Title: DNAJB2 DnaJ homolog subfamily B member 2, Homo sapiens (entries 1 to 259 of 519)

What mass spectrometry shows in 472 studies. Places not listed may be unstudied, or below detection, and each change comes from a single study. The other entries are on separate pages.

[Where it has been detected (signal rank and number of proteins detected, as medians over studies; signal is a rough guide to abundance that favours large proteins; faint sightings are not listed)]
perirhinal cortex | no. 560 of 4900 (1 study)
Purkinje cells | no. 510 of 3400 (1 study)
red blood cells | no. 270 of 800 (4 studies, 220 to 300)
myocardium | no. 800 of 6000 (1 study)
reticulocytes | no. 360 of 1200 (1 study)
entorhinal cortex | no. 800 of 4800 (1 study)
premotor cortex | no. 730 of 3700 (1 study)
temporal cortex | no. 850 of 4800 (2 studies, 800 to 900)
temporal lobe | no. 870 of 3800 (1 study)
prefrontal cortex | no. 1000 of 4900 (2 studies, 870 to 1200)
substantia nigra | no. 1000 of 5000 (2 studies, 780 to 1300)
cerebral cortex | no. 1100 of 5500 (5 studies, 690 to 2100)
white matter | no. 840 of 2600 (5 studies, 600 to 1600)
cerebellum | no. 1000 of 3700 (5 studies, 740 to 2000)
motor cortex | no. 930 of 3000 (1 study)
CA1 region of hippocampus | no. 1300 of 5300 (1 study)
occipital cortex | no. 1100 of 3800 (1 study)
subplate | no. 520 of 830 (1 study)
blood | no. 560 of 950 (3 studies, 400 to 1200)
spinal cord | no. 530 of 820 (1 study)
BLM cells | no. 1700 of 7700 (1 study)
NCI-H2030 cells | no. 1800 of 7900 (1 study)
SK-MEL-147 cells | no. 1800 of 8000 (1 study)
hippocampus | no. 1300 of 4100 (4 studies, 940 to 1700)
soleus muscle | no. 1400 of 4700 (2 studies, 1100 to 1700)
NCI-H1975 cells | no. 1800 of 7900 (1 study)
cardiac organoids | no. 1700 of 6600 (1 study)
bone marrow reticulocytes | no. 890 of 1700 (1 study)
LPS141 cells | no. 2000 of 8200 (1 study)
epidermis of skin equivalent | no. 1300 of 3700 (1 study)
bronchial epithelial cells | no. 1600 of 5500 (1 study)
articular chondrocytes | no. 1900 of 7200 (1 study)
parietal cortex | no. 1300 of 3700 (1 study)
bronchial epithelial cells (Homo sapiens with Severe acute respiratory syndrome-related coronavirus) | no. 1600 of 5400 (1 study)
brain | no. 1500 of 4500 (4 studies, 400 to 1800)
middle temporal gyrus | no. 1300 of 3200 (1 study)
bronchial epithelial cells (Homo sapiens with Severe acute respiratory syndrome coronavirus 2) | no. 1700 of 5400 (1 study)
skeletal muscle fibers | no. 1100 of 2200 (1 study)
Caco-2 cells | no. 1900 of 6800 (3 studies, 1900 to 3000)
brainstem | no. 1500 of 4000 (1 study)
olfactory bulb | no. 1300 of 3000 (2 studies, 1200 to 1400)
medulla oblongata | no. 1300 of 2900 (1 study)
infected red blood cells (Plasmodium falciparum with Homo sapiens) | no. 1000 of 1900 (1 study)
hepatic stellate cells | no. 1900 of 6400 (1 study)
small airway | no. 1200 of 2600 (1 study)
imBMEP-A cells | no. 1400 of 3500 (1 study)
hematopoietic stem cells | no. 1400 of 3500 (1 study)
SK-MEL-2 cells | no. 2200 of 8000 (1 study)
frontal cortex | no. 1500 of 3500 (4 studies, 660 to 2100)
GAMG cells | no. 2200 of 7400 (1 study)
sensorimotor cortex | no. 1500 of 3200 (1 study)
LNCaP AI cells | no. 2100 of 6700 (1 study)
SaOS-2 cells | no. 1900 of 5400 (2 studies, 1100 to 2800)
high-grade glioma | no. 1600 of 3500 (2 studies, 1300 to 1800)
trigeminal ganglion | no. 1300 of 2300 (1 study)
organotypic epidermis | no. 2200 of 6700 (1 study)
honeycomb cyst airway | no. 1600 of 3500 (1 study)
blood platelets | no. 1500 of 3000 (2 studies, 1300 to 1700)
platelets | no. 1600 of 3500 (4 studies, 1400 to 1800)
kidney tubules | no. 2000 of 5000 (1 study)
left ventricle myocardium | no. 1500 of 2800 (1 study)
MRC-5 cells | no. 2200 of 5900 (1 study)
skull | no. 1800 of 4200 (2 studies, 1500 to 2100)
KMS-34 cells | no. 2000 of 4700 (1 study)
medulloblastoma tumor | no. 2700 of 8300 (1 study)
MRC-5 cells (Homo sapiens with Simian adenovirus Y25 with Severe acute respiratory syndrome coronavirus 2) | no. 2300 of 5900 (1 study)
pheochromocytoma cells | no. 1800 of 3600 (1 study)
thrombus | no. 1400 of 2300 (1 study)
IMR-90 cells | no. 2600 of 7500 (1 study)
epithelium overlying fibroblastic foci | no. 1500 of 2500 (1 study)
epidermal keratinocytes | no. 1700 of 3400 (2 studies, 1600 to 1900)
iPSC-derived midbrain dopaminergic neurons | no. 2500 of 6800 (2 studies, 1800 to 3100)
skin | no. 2100 of 5000 (4 studies, 1400 to 2400)
HMy2.C1R cells | no. 2700 of 7700 (1 study)
hippocampal graft (Homo sapiens with Mus musculus) | no. 2700 of 7600 (1 study)
skeletal muscle | no. 2000 of 4200 (3 studies, 1700 to 2200)
cortical organoids | no. 2200 of 4900 (3 studies, 2000 to 2400)
midbrain organoids | no. 2100 of 4400 (2 studies, 1400 to 2700)
meninges | no. 1700 of 3100 (1 study)
lung microvascular endothelial cells | no. 2100 of 4600 (1 study)
dentate gyrus | no. 2200 of 4900 (1 study)
RPMI 8226 cells | no. 2200 of 4900 (1 study)
pelvis bone marrow | no. 2400 of 5500 (1 study)
telencephalic organoids | no. 2500 of 5900 (1 study)
skin organoid epidermis | no. 2700 of 7100 (1 study)
occipital artery | no. 2100 of 4200 (1 study)
Tig120 fibroblasts | no. 1900 of 3500 (1 study)
ARPE-19 cells | no. 3000 of 8300 (1 study)
skull bone marrow | no. 2200 of 4300 (1 study)
neural stem cells | no. 3100 of 8400 (2 studies, 2200 to 3900)
iPSC-derived retinal pigment epithelium | no. 2900 of 7600 (1 study)
EBC-1 cells | no. 2800 of 7100 (1 study)
colon submucosa/wall | no. 1900 of 3000 (1 study)
valve interstitial cells | no. 3000 of 7600 (1 study)
N/TERT-1 keratinocytes | no. 2800 of 6900 (1 study)
melanoma tumor | no. 1800 of 2700 (1 study)
lung tumor | no. 2800 of 6800 (2 studies, 2200 to 3500)
A431 cells | no. 3100 of 8000 (2 studies, 2800 to 3400)
differentiated neurons | no. 2000 of 3200 (1 study)
left ventricle | no. 2500 of 5000 (5 studies, 2300 to 3200)
neutrophils | no. 2500 of 5000 (1 study)
vertebra | no. 2700 of 5700 (1 study)
U2OS cells | no. 2900 of 6700 (12 studies, middle half 2400 to 3100)
SCC61 cells | no. 2000 of 3300 (1 study)
JSQ-3 cells | no. 2000 of 3300 (1 study)
metastatic pancreatic ductal adenocarcinoma tumor | no. 3000 of 7000 (1 study)
anterior lens capsule | no. 2600 of 5500 (1 study)
brown adipocytes | no. 2000 of 3100 (1 study)
SQ20B cells | no. 2000 of 3200 (1 study)
synovial fibroblasts | no. 2800 of 6000 (1 study)
right atrial appendage | no. 2200 of 3900 (1 study)
pelvis | no. 2700 of 5400 (1 study)
lung | no. 3400 of 8800 (3 studies, 3300 to 5000)
stratum corneum | no. 2200 of 3500 (1 study)
ERα-CALUX cells | no. 2500 of 4700 (1 study)
skin fibroblasts | no. 2800 of 5800 (2 studies, 1600 to 4000)
RC-K8 cells | no. 3200 of 7800 (1 study)
peripheral blood mononuclear cells | no. 2900 of 6100 (4 studies, 1900 to 3000)
glioblastoma cells | no. 3000 of 6800 (4 studies, 1400 to 5500)
Flp-In 293 cells | no. 3200 of 7700 (1 study)
vertebra bone marrow | no. 2700 of 5400 (1 study)
kidney tubulointerstitium | no. 3100 of 6800 (1 study)
breast tumor | no. 2600 of 4900 (3 studies, 1500 to 2600)
WM239A cells | no. 3200 of 7200 (1 study)
LX-2 cells | no. 3200 of 7300 (2 studies, 2800 to 3600)
SNU-387 cells | no. 3000 of 6300 (2 studies, 2800 to 3100)
A375 cells | no. 3400 of 8100 (3 studies, 3400 to 6100)
PC-3 cells | no. 3200 of 7200 (4 studies, 2600 to 4400)
pancreatic tumor | no. 3500 of 8200 (2 studies, 3100 to 3800)
craniopharyngioma | no. 2300 of 3600 (1 study)
BT-20 cells | no. 3500 of 8100 (1 study)
RKO cells | no. 3300 of 7400 (1 study)
brain organoids (Homo sapiens with Oropouche virus) | no. 2800 of 5200 (1 study)
pancreatic islets | no. 2600 of 4700 (3 studies, 1700 to 3000)
hepatocyte spheroids | no. 2400 of 3700 (1 study)
colorectal cancer organoids | no. 2700 of 4600 (2 studies, 1700 to 3600)
Calu-3 cells (Homo sapiens with Severe acute respiratory syndrome coronavirus 2) | no. 3400 of 7400 (3 studies, 2500 to 4100)
granulosa cells | no. 2800 of 5200 (2 studies, 2600 to 3100)
Caco-2 cells (Homo sapiens with Severe acute respiratory syndrome coronavirus 2) | no. 3100 of 6300 (2 studies, 2900 to 3400)
T47D cells | no. 3200 of 6400 (2 studies, 2500 to 3900)
cerebral organoids | no. 3400 of 7200 (4 studies, 2000 to 4900)
22Rv1 cells | no. 3100 of 6100 (2 studies, 2600 to 3700)
Ewing sarcoma cells | no. 3500 of 7300 (1 study)
OCI-Ly1 cells | no. 3600 of 7900 (1 study)
induced neurons | no. 3500 of 7600 (3 studies, 3200 to 4400)
Calu-3 cells | no. 3500 of 7400 (2 studies, 3100 to 3900)
VCaP cells | no. 3400 of 7100 (1 study)
iPSC-derived astrocytes (Homo sapiens with JC polyomavirus) | no. 3600 of 7600 (1 study)
hepatocytes | no. 2800 of 4800 (4 studies, 2400 to 3000)
pancreatic neuroendocrine neoplasm | no. 3400 of 7000 (1 study)
aortic valve | no. 2600 of 3800 (1 study)
temporal artery | no. 2700 of 4200 (1 study)
GSC456 glioblastoma stem cells | no. 3500 of 7000 (1 study)
cultured cancer cells | no. 3800 of 8300 (1 study)
MFM223 and MDA-MB-231 cells | no. 3500 of 6900 (1 study)
right atrium | no. 3000 of 5200 (2 studies, 2600 to 3500)
interventricular septum | no. 3100 of 5400 (1 study)
colon | no. 3200 of 5800 (2 studies, 2800 to 3600)
liver | no. 3200 of 5800 (2 studies, 2900 to 3500)
COR-L24 cells | no. 3900 of 8500 (1 study)
PANC-1 cells | no. 3800 of 8200 (2 studies, 3500 to 4200)
bone marrow mesenchymal stromal cells | no. 3200 of 5800 (1 study)
SK-MEL-28 cells | no. 4400 of 11000 (1 study)
iPSC-derived neural cells | no. 3900 of 8300 (1 study)
jejunal enteroids | no. 3500 of 6700 (1 study)
exocrine pancreas | no. 3200 of 5800 (2 studies, 3200 to 3300)
MDA-MB-231 cells | no. 3500 of 6700 (6 studies, 2300 to 6100)
CHME3 cells | no. 2600 of 3800 (1 study)
patient-derived tumoroids | no. 3500 of 6600 (1 study)
melanoma | no. 3300 of 6100 (2 studies, 2300 to 4400)
SW480 cells | no. 3400 of 6500 (5 studies, 2700 to 5300)
oral squamous cell carcinoma | no. 2900 of 4600 (1 study)
medulloblastoma | no. 3800 of 7700 (2 studies, 2600 to 5000)
HMC3 cells | no. 3900 of 8100 (2 studies, 2700 to 5100)
bile duct | no. 2900 of 4600 (1 study)
esophagus | no. 3300 of 5900 (2 studies, 2800 to 3900)
glioma stem cells | no. 4000 of 8500 (2 studies, 3900 to 4000)
AGS cells | no. 3100 of 5300 (3 studies, 3000 to 3900)
prostate cancer organoids | no. 3600 of 7100 (1 study)
SK-OV-3 cells | no. 2700 of 3900 (1 study)
U-87 MG cells | no. 3900 of 7900 (2 studies, 3400 to 4400)
Hs 578T cells | no. 3300 of 5600 (2 studies, 3100 to 3600)
heart left ventricle | no. 3600 of 6800 (2 studies, 3600 to 3700)
MDA-MB-468 cells | no. 4600 of 11000 (1 study)
jejunal mucosa | no. 3600 of 6400 (1 study)
neurons | no. 3400 of 5800 (1 study)
T cells | no. 3200 of 5300 (2 studies, 2800 to 3600)
colon mucosa | no. 2900 of 4200 (1 study)
TT cells | no. 4000 of 8100 (1 study)
HFFF-TERT fibroblasts (Homo sapiens with Human betaherpesvirus 5) | no. 4000 of 7800 (1 study)
RCC4 cells | no. 3600 of 6300 (1 study)
MCF-7 cells | no. 3900 of 7300 (12 studies, middle half 3000 to 4300)
colon cancer cells | no. 3500 of 6100 (1 study)
jejunal enterocytes | no. 3500 of 6200 (1 study)
pleura | no. 3400 of 5500 (1 study)
gingival fibroblasts (Homo sapiens with Human alphaherpesvirus 1) | no. 3300 of 5200 (1 study)
NCI-H1568 cells | no. 3800 of 7200 (1 study)
1321N1 cells | no. 4700 of 11000 (1 study)
A-498 cells | no. 3900 of 7400 (1 study)
DKFZ-BT66 cells | no. 3400 of 5700 (1 study)
breast | no. 3700 of 6600 (2 studies, 3400 to 4000)
iPSC-derived macrophages | no. 4400 of 9100 (1 study)
hTERT RPE-1 cells | no. 4100 of 7800 (2 studies, 3700 to 4400)
dermal microvascular endothelial cells | no. 3800 of 6700 (2 studies, 3100 to 4400)
Jurkat cells | no. 4000 of 7500 (6 studies, 1500 to 5900)
left atrium | no. 3300 of 5300 (1 study)
head and neck squamous cell carcinoma tumor | no. 4400 of 9200 (1 study)
MCF7 and T47D cells | no. 4000 of 7400 (1 study)
Burkitt lymphoma tumor | no. 3200 of 4900 (1 study)
dermal fibroblasts | no. 3600 of 5900 (5 studies, 1200 to 4200)
iPSC-derived neurons | no. 4200 of 8100 (3 studies, 3200 to 5500)
urothelial cells | no. 4000 of 7500 (1 study)
differentiated neural progenitor cells | no. 3600 of 5900 (1 study)
neural progenitor cells | no. 3500 of 5700 (1 study)
sperm | no. 3300 of 5000 (3 studies, 2300 to 4100)
kidney tubular epithelial cells | no. 4500 of 9200 (1 study)
1BR3-hTERT cells | no. 4000 of 7400 (1 study)
HaCaT cells | no. 4500 of 9000 (2 studies, 3700 to 5200)
iPSC-derived neuronal cells | no. 4100 of 7600 (1 study)
astrocytes | no. 3500 of 5600 (1 study)
pericytes (Homo sapiens with Human immunodeficiency virus 1 with Severe acute respiratory syndrome coronavirus 2) | no. 3800 of 6500 (1 study)
urothelial cells (Homo sapiens with BK polyomavirus) | no. 4100 of 7500 (1 study)
SK-N-BE(2) cells | no. 4200 of 7600 (1 study)
iPSC-derived astrocytes | no. 4000 of 6800 (4 studies, 2600 to 4700)
pancreas | no. 3800 of 6200 (1 study)
astrocytes (Homo sapiens with Human immunodeficiency virus 1 with Severe acute respiratory syndrome coronavirus 2) | no. 3600 of 5600 (1 study)
BJ-5ta cells | no. 3900 of 6400 (1 study)
liver sinusoidal endothelial cells | no. 4000 of 6800 (1 study)
astrocytes (Homo sapiens with Severe acute respiratory syndrome coronavirus 2) | no. 3600 of 5600 (1 study)
BT-549 cells | no. 4100 of 7200 (2 studies, 3200 to 5100)
K562 cells | no. 4300 of 7700 (3 studies, 2600 to 5600)
exocrine pancreas parenchyma | no. 3700 of 5900 (1 study)
pericytes (Homo sapiens with Severe acute respiratory syndrome coronavirus 2) | no. 3900 of 6500 (1 study)
tumor | no. 3900 of 6200 (1 study)
HFFF-TERT fibroblasts (Homo sapiens with human cytomegalovirus) | no. 4200 of 7300 (1 study)
ovarian tumor | no. 4400 of 8100 (2 studies, 3700 to 5200)
OE33 cells | no. 3700 of 5500 (1 study)
SNU-C5 cells (Homo sapiens with Escherichia coli) | no. 4700 of 9100 (1 study)
LNCaP cells | no. 4300 of 7400 (2 studies, 3500 to 5100)
double-positive cells | no. 3800 of 5800 (1 study)
liver spheroids | no. 3900 of 5900 (1 study)
AMO-1 cells | no. 3600 of 5300 (1 study)
OVCAR-8 cells | no. 3900 of 6000 (1 study)
prostate cancer cells | no. 4600 of 8400 (2 studies, 3700 to 5400)
skin tumor | no. 4100 of 6500 (1 study)
Mast97 cells | no. 4700 of 8700 (1 study)
renal proximal tubular epithelial cells (Homo sapiens with BK polyomavirus) | no. 4400 of 7500 (1 study)
LGG275 astrocytoma cells | no. 3700 of 5300 (1 study)
microglia | no. 4300 of 7200 (1 study)
renal proximal tubular epithelial cells | no. 4400 of 7500 (1 study)
MAST109 cells | no. 4700 of 8700 (1 study)
transplanted colon organoids | no. 4100 of 6700 (1 study)
cervical squamous cell carcinoma cells | no. 4100 of 6300 (1 study)
SNU-C5 cells | no. 4500 of 8000 (1 study)
pancreatic stroma | no. 3700 of 5300 (1 study)
fibroblasts (Homo sapiens with Human betaherpesvirus 5) | no. 4200 of 6900 (1 study)
cultured adipocytes | no. 4000 of 6000 (1 study)
kidney | no. 4100 of 6400 (1 study)
fibroblasts | no. 4300 of 7200 (2 studies, 4200 to 4500)